Title: Proteome of Escherichia coli K-12 grown in glucose M9 minimal medium (1 to 293 of 879)

Escherichia coli K-12 was grown for more than ten generations in M9 minimal medium with glucose as the only carbon source and ammonium as the only nitrogen source. This is the unlabeled reference from a study that spiked glucose with carbon-13 to benchmark protein-based stable isotope probing, so its glucose carries only the natural carbon-13 content. Whole cells were lysed in SDS buffer and digested with trypsin.

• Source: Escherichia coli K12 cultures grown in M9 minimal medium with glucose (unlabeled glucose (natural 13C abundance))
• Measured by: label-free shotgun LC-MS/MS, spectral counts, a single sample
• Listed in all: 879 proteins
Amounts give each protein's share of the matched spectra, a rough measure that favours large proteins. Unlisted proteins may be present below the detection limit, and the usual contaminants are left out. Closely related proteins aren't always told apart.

gene,name,amount (ppm)
tufA,Elongation factor Tu,20000
AU473_11185,Catecholate siderophore receptor CirA,14000
ilvC,Ketol-acid reductoisomerase (NADP(+)),13000
ompA,Outer membrane protein A,11000
fusA,Elongation factor G,11000
gapA,Glyceraldehyde-3-phosphate dehydrogenase A,9600
dnaK,Chaperone protein DnaK,9300
rpoB,DNA-directed RNA polymerase subunit beta,8800
eno,Enolase,8700
rplB,Large ribosomal subunit protein uL2,8400
icd,Isocitrate dehydrogenase,8300
groEL,Chaperonin GroEL,8100
atpD,ATP synthase subunit beta,8000
rpsA,Small ribosomal subunit protein bS1,7900
adhE,Bifunctional aldehyde-alcohol dehydrogenase AdhE,7900
rpoC,DNA-directed RNA polymerase subunit beta',7600
metE,5-methyltetrahydropteroyltriglutamate--homocysteine methyltransferase,7600
tig,Trigger factor,7600
cysK,Cysteine synthase A,7500
tsf,Elongation factor Ts,7500
ompC,Outer membrane porin C,7400
gnd,"6-phosphogluconate dehydrogenase, decarboxylating",7400
yncE,Uncharacterized protein YncE,7000
lpdA,Dihydrolipoyl dehydrogenase,6900
mdh,Malate dehydrogenase,6800
fepA,Ferrienterobactin outer membrane transporter,6800
livJ,Leu/Ile/Val-binding protein,6700
gpmA,"2,3-bisphosphoglycerate-dependent phosphoglycerate mutase",6600
serA,D-3-phosphoglycerate dehydrogenase,6600
gdhA,Glutamate dehydrogenase,6600
fiu,Catecholate siderophore receptor Fiu,6500
aceE,Pyruvate dehydrogenase E1 component,6300
atpA,ATP synthase subunit alpha,6200
ahpC,Alkyl hydroperoxide reductase C,6100
thrA,Bifunctional aspartokinase/homoserine dehydrogenase,5900
ptsI,Phosphoenolpyruvate-protein phosphotransferase,5600
pgk,Phosphoglycerate kinase,5500
rpsE,Small ribosomal subunit protein uS5,5400
carB,Carbamoyl phosphate synthase large chain,5300
pnp,Polyribonucleotide nucleotidyltransferase,5300
pyrB,Aspartate carbamoyltransferase catalytic subunit,5200
fliC,Flagellin,5100
metQ,D-methionine-binding lipoprotein MetQ,5000
AU473_05630,Glutamate synthase,4700
guaB,Inosine-5'-monophosphate dehydrogenase,4500
ompF,Outer membrane protein 1a (IabF),4400
rplL,Large ribosomal subunit protein bL12,4400
tpx,Thiol peroxidase,4200
asd,Aspartate-semialdehyde dehydrogenase,4200
rplS,Large ribosomal subunit protein bL19,4200
cspC,Cold shock-like protein CspC,4100
argG,Argininosuccinate synthase,4100
rplJ,Large ribosomal subunit protein uL10,4000
glnA,Glutamine synthetase,3900
ppc,Phosphoenolpyruvate carboxylase,3800
rpsD,Small ribosomal subunit protein uS4,3800
AU473_22990,Citrate synthase,3700
hns,DNA-binding protein H-NS,3700
AU473_03565,ABC transporter substrate-binding protein,3700
tsr_1,Methyl-accepting chemotaxis protein II,3600
tdcE,Formate acetyltransferase,3600
rpoA,DNA-directed RNA polymerase subunit alpha,3500
tktB_2,Transketolase,3500
rplE,Large ribosomal subunit protein uL5,3400
serC,Phosphoserine aminotransferase,3400
talB,Transaldolase B,3400
entB,Enterobactin synthase component B,3300
tolC,Outer membrane protein TolC,3300
rplF,Large ribosomal subunit protein uL6,3300
crr,PTS system glucose-specific EIIA component,3200
pykF,Pyruvate kinase I,3200
pyrI,Aspartate carbamoyltransferase regulatory chain,3100
rplC,Large ribosomal subunit protein uL3,3000
rplI,Large ribosomal subunit protein bL9,3000
rpsJ,Small ribosomal subunit protein uS10,3000
gltD,Glutamate synthase,3000
thrC,Threonine synthase,3000
acnB,Aconitate hydratase B,2900
entF,Enterobactin synthase component F,2900
glyA,Serine hydroxymethyltransferase,2800
rpsB,Small ribosomal subunit protein uS2,2800
aceF,Acetyltransferase component of pyruvate dehydrogenase complex,2800
ileS,Isoleucine--tRNA ligase,2800
guaA,GMP synthase [glutamine-hydrolyzing],2700
rplV,Large ribosomal subunit protein uL22,2700
rplM,Large ribosomal subunit protein uL13,2700
sucC,Succinate--CoA ligase [ADP-forming] subunit beta,2600
fliY,L-cystine-binding protein TcyJ,2600
oppA,Periplasmic oligopeptide-binding protein OppA,2600
prs,Ribose-phosphate pyrophosphokinase,2600
pheT,Phenylalanine--tRNA ligase beta subunit,2600
asnS,Asparagine--tRNA ligase,2500
aspC,Aminotransferase,2500
rplY,Large ribosomal subunit protein bL25,2500
purH,Bifunctional purine biosynthesis protein PurH,2500
stpA,DNA-binding protein StpA,2500
leuA,2-isopropylmalate synthase,2500
purL,Phosphoribosylformylglycinamidine synthase,2400
rho,Transcription termination factor Rho,2400
rplD,Large ribosomal subunit protein uL4,2400
sucD,Succinate--CoA ligase [ADP-forming] subunit alpha,2400
bamA,Outer membrane protein assembly factor BamA,2400
groES,Co-chaperonin GroES,2400
rpsM,Small ribosomal subunit protein uS13,2400
alaS,Alanine--tRNA ligase,2400
leuS,Leucine--tRNA ligase,2400
entC,Isochorismate synthase EntC,2300
metK,S-adenosylmethionine synthase,2300
rplX,Large ribosomal subunit protein uL24,2300
eda,KHG/KDPG aldolase,2300
ptsH,Phosphocarrier protein HPr,2300
adk,Adenylate kinase,2300
rpsC,Small ribosomal subunit protein uS3,2300
infB,Translation initiation factor IF-2,2200
hisJ,Histidine-binding periplasmic protein,2200
fabD,Malonyl CoA-acyl carrier protein transacylase,2200
rpsH,Small ribosomal subunit protein uS8,2200
ompT,Protease 7,2200
glnH,Glutamine-binding periplasmic protein,2200
trpB,Tryptophan synthase beta chain,2100
rplP,Large ribosomal subunit protein uL16,2100
valS,Valine--tRNA ligase,2100
fabA,3-hydroxydecanoyl-[acyl-carrier-protein] dehydratase,2000
rplA,Large ribosomal subunit protein uL1,2000
folE,GTP cyclohydrolase 1,2000
potD,Putrescine-binding periplasmic protein,2000
argI,Ornithine carbamoyltransferase,1900
fbaA,Fructose-bisphosphate aldolase class 2,1900
aldA,Aldehyde dehydrogenase A,1900
rplN,Large ribosomal subunit protein uL14,1900
rpsU,Small ribosomal subunit protein bS21,1900
purA,Adenylosuccinate synthetase,1900
dapD,"2,3,4,5-tetrahydropyridine-2,6-dicarboxylate N-succinyltransferase",1900
sucA,2-oxoglutarate dehydrogenase E1 component,1900
aroG,"Phospho-2-dehydro-3-deoxyheptonate aldolase, Phe-sensitive",1900
ydgH,YdgH/BhsA/McbA-like domain-containing protein,1900
pal,Peptidoglycan-associated lipoprotein,1900
rplO,Large ribosomal subunit protein uL15,1900
efeO,Iron uptake system component EfeO,1900
degP,Periplasmic serine endoprotease DegP,1900
gltI,Glutamate/aspartate periplasmic binding protein,1900
htpG,Chaperone protein HtpG,1900
carA,Carbamoyl phosphate synthase small chain,1900
bcp,Putative peroxiredoxin bcp,1800
acrA,Multidrug efflux pump subunit AcrA,1800
rpmE,Large ribosomal subunit protein bL31,1700
Z3719,NADP-dependent malic enzyme,1700
rpsR,Small ribosomal subunit protein bS18,1700
ftsZ,Cell division protein FtsZ,1700
secB,Protein-export protein SecB,1700
serS,Serine--tRNA ligase,1700
ompX,Outer membrane protein X,1700
rpmF,Large ribosomal subunit protein bL32,1700
tpiA,Triosephosphate isomerase,1700
aroF,Phospho-2-dehydro-3-deoxyheptonate aldolase,1700
infC,Translation initiation factor IF-3,1700
rpsG,Small ribosomal subunit protein uS7,1600
rpsK,Small ribosomal subunit protein uS11,1600
atpF,ATP synthase subunit b,1600
nfuA,Fe/S biogenesis protein NfuA,1600
entE,Enterobactin synthase component E,1600
lysS,Lysine--tRNA ligase,1600
metG,Methionine--tRNA ligase,1600
can,Carbonic anhydrase,1600
purC,Phosphoribosylaminoimidazole-succinocarboxamide synthase,1600
upp,Uracil phosphoribosyltransferase,1600
sucB,Dihydrolipoyllysine-residue succinyltransferase component of 2-oxoglutarate dehydrogenase complex,1600
accC,Biotin carboxylase,1600
luxS,S-ribosylhomocysteine lyase,1500
purB,Adenylosuccinate lyase,1500
prfB,Peptide chain release factor 2,1500
manX,PTS system mannose-specific EIIAB component,1500
leuC,3-isopropylmalate dehydratase large subunit,1500
nusA,Transcription termination/antitermination protein NusA,1500
rplU,Large ribosomal subunit protein bL21,1500
clpB,Chaperone protein ClpB,1500
iscS,Cysteine desulfurase IscS,1500
pgi,Glucose-6-phosphate isomerase,1500
tsr,Methyl-accepting chemotaxis protein II,1400
fkpA,FKBP-type peptidyl-prolyl cis-trans isomerase FkpA,1400
rpsF,Small ribosomal subunit protein bS6,1400
glyS,Glycine--tRNA ligase beta subunit,1400
pta,Phosphate acetyltransferase,1400
ftsH,ATP-dependent zinc metalloprotease FtsH,1400
rne,Ribonuclease E,1400
lptD,LPS-assembly protein LptD,1400
fabI,Enoyl-[acyl-carrier-protein] reductase [NADH] FabI,1400
hemL,"Glutamate-1-semialdehyde 2,1-aminomutase",1400
gpmI,"2,3-bisphosphoglycerate-independent phosphoglycerate mutase",1400
rpsI,Small ribosomal subunit protein uS9,1400
ybgI,GTP cyclohydrolase 1 type 2 homolog,1400
ettA,Energy-dependent translational throttle protein EttA,1400
cysP,Thiosulfate-binding protein,1400
hflK,Protein HflK,1400
argD,Acetylornithine/succinyldiaminopimelate aminotransferase,1400
rplQ,Large ribosomal subunit protein bL17,1400
thrS,Threonine--tRNA ligase,1300
frr,Ribosome-recycling factor,1300
rpoZ,DNA-directed RNA polymerase subunit omega,1300
trxB,Thioredoxin reductase,1300
fldA,Flavodoxin 1,1300
dapA,4-hydroxy-tetrahydrodipicolinate synthase,1300
mreB,Cell shape-determining protein MreB,1300
pykA,Pyruvate kinase,1300
skp,Chaperone protein Skp,1300
mdoG,Glucans biosynthesis protein G,1300
bipA,Large ribosomal subunit assembly factor BipA,1300
asnB,asparagine synthase (glutamine-hydrolyzing),1300
hupA,DNA-binding protein HU-alpha,1300
lon,Lon protease,1300
fhuA,Ferrichrome outer membrane transporter,1300
livK,Leucine transporter subunit,1300
lysC,Aspartokinase,1300
glnS,Glutamine--tRNA ligase,1300
cysJ,Sulfite reductase [NADPH] flavoprotein alpha-component,1200
tolB,Tol-Pal system protein TolB,1200
glmM,Phosphoglucosamine mutase,1200
rplK,Large ribosomal subunit protein uL11,1200
artJ,Arginine 3rd transport system periplasmic binding protein,1200
ppiB,Peptidyl-prolyl cis-trans isomerase,1200
rpsL,Small ribosomal subunit protein uS12,1200
iscU,Iron-sulfur cluster assembly scaffold protein IscU,1200
rpmA,Large ribosomal subunit protein bL27,1200
sodA,Superoxide dismutase [Mn],1200
yfbU,UPF0304 protein YfbU,1200
leuB,3-isopropylmalate dehydrogenase,1200
argH,Argininosuccinate lyase,1200
accD,Acetyl-coenzyme A carboxylase carboxyl transferase subunit beta,1200
zwf,Glucose-6-phosphate 1-dehydrogenase,1200
argT,Lysine/arginine/ornithine transporter subunit,1200
aceA,Isocitrate lyase,1200
nadE,NH(3)-dependent NAD(+) synthetase,1200
atpG,ATP synthase gamma chain,1100
deoD,Purine nucleoside phosphorylase DeoD-type,1100
dksA,RNA polymerase-binding transcription factor DksA,1100
tkrA,Glyoxylate/hydroxypyruvate reductase B,1100
minD,Septum site-determining protein MinD,1100
pntA,NAD(P) transhydrogenase subunit alpha,1100
hslU,ATP-dependent protease ATPase subunit HslU,1100
rpsT,Small ribosomal subunit protein bS20,1100
ybaB,Nucleoid-associated protein YbaB,1100
pepQ,Xaa-Pro dipeptidase,1100
ppiD,Periplasmic chaperone PpiD,1100
osmC,Peroxiredoxin OsmC,1100
ndk,Nucleoside diphosphate kinase,1100
pheS,Phenylalanine--tRNA ligase alpha subunit,1100
pgm,Phosphoglucomutase,1100
aspS,Aspartate--tRNA ligase,1100
gyrA,DNA gyrase subunit A,1000
pmbA,Metalloprotease PmbA,1000
rnb,Exoribonuclease 2,1000
lpp,Major outer membrane lipoprotein Lpp,1000
pfkA,ATP-dependent 6-phosphofructokinase isozyme 1,1000
nlpB,Outer membrane protein assembly factor BamC,1000
secA,Protein translocase subunit SecA,1000
ilvD,Dihydroxy-acid dehydratase,1000
fabB,3-oxoacyl-[acyl-carrier-protein] synthase 1,1000
proS,Proline--tRNA ligase,1000
nusG,Transcription termination/antitermination protein NusG,1000
grcA,Autonomous glycyl radical cofactor,1000
moaB,Molybdenum cofactor biosynthesis protein B,1000
gltX,Glutamate--tRNA ligase,970
pyrC,Dihydroorotase,970
trpA,Tryptophan synthase alpha chain,970
entA,"2,3-dihydro-2,3-dihydroxybenzoate dehydrogenase",970
ptsG,PTS system glucose-specific EIICB component,970
ridA,Reactive intermediate/imine deaminase,970
yqjH,Siderophore interacting protein,970
sdhA,Succinate dehydrogenase flavoprotein subunit,970
pyrG,CTP synthase,970
thrB,Homoserine kinase,970
grpE,Protein GrpE,970
ppa,Inorganic pyrophosphatase,930
yajQ,Nucleotide-binding protein YajQ,930
fabG_1,3-oxoacyl-[acyl-carrier-protein] reductase,930
clpX,ATP-dependent Clp protease ATP-binding subunit ClpX,930
nrdA,Ribonucleoside-diphosphate reductase,930
purU,Formyltetrahydrofolate deformylase,930
ydhR,Putative monooxygenase YdhR,930
metH,Methionine synthase,930
grxD,Glutaredoxin 4,930
rpoD,RNA polymerase sigma factor RpoD,880
cheA,Chemotaxis protein CheA,880
AU473_21535,Aminopeptidase N,880
yebC,Probable transcriptional regulatory protein YebC,880
yggX,Probable Fe(2+)-trafficking protein,830
topA,DNA topoisomerase 1,830
hldD,ADP-L-glycero-D-manno-heptose-6-epimerase,830
kdsA,2-dehydro-3-deoxyphosphooctonate aldolase,830
AU473_14635,Ferric-rhodotorulic acid/ferric-coprogen receptor FhuE,830
fklB,Peptidyl-prolyl cis-trans isomerase,830
acpP,Acyl carrier protein,830
aroA,3-phosphoshikimate 1-carboxyvinyltransferase,830

Besides elongation factors, chaperones and glycolytic enzymes, the catecholate siderophore receptors CirA, FepA and Fiu rank high, which may indicate iron limitation in this medium. Because no amino acids are supplied, many amino acid biosynthesis enzymes are prominent, among them IlvC, CysK, SerA, MetE, ThrA and Asd. The fermentative alcohol dehydrogenase AdhE is also near the top, consistent with oxygen-limited growth. Values are each protein's percentage share of total spectral counts, not absolute amounts.